## 60S ribosomal protein L35 (LOC100306624), Glycine max

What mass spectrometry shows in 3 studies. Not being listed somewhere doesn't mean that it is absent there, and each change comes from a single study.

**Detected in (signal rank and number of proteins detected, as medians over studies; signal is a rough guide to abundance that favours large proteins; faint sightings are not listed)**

  tofu: rank 180 of 1300 (1 study)
  root: rank 2100 of 5500 (1 study)
  radicle: rank 1800 of 3100 (1 study)

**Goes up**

  flooding (2 days) vs non-flooded, in wild type [roots including hypocotyl of 4-day-old soybean seedlings, cultivar Enrei]: 1.7× (n=3)